## COX6A2, Cytochrome c oxidase subunit 6A2, mitochondrial in Homo sapiens

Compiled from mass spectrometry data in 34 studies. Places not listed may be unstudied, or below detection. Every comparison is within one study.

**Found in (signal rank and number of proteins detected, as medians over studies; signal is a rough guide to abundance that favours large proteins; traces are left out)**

right atrial appendage: #140 of 3900 (1 study)
right ventricle myocardium: #320 of 2600 (1 study)
interventricular septum: #470 of 5400 (1 study)
left ventricle: #530 of 5000 (5 studies, 290 to 3600)
left atrium: #560 of 5300 (1 study)
heart left ventricle: #600 of 5500 (3 studies, 230 to 3200)
muscle-tendon tissue: #490 of 3000 (1 study)
skeletal muscle: #450 of 2300 (10 studies, middle half 270 to 720)
myocardium: #740 of 6000 (1 study)
skeletal muscle fibers: #500 of 2200 (4 studies, 150 to 910)
heart: #800 of 4300 (2 studies, 110 to 1500)
soleus muscle: #860 of 4700 (2 studies, 270 to 1500)
left atrial appendage: #610 of 2200 (1 study)
type 2 skeletal muscle fibers: #650 of 1900 (1 study)
type 1 skeletal muscle fibers: #680 of 1900 (1 study)
left ventricle myocardium: #900 of 2700 (1 study)
right atrium: #1700 of 5200 (2 studies, 510 to 2900)
occipital artery: #2200 of 4200 (1 study)

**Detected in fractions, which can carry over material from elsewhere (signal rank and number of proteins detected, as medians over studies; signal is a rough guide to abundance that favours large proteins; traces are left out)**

skeletal muscle, mitochondria-enriched fraction: #170 of 1100 (1 study)

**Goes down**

SORD neuropathy vs healthy controls, in gastrocnemius muscle biopsies from humans: 7.1× (n=3)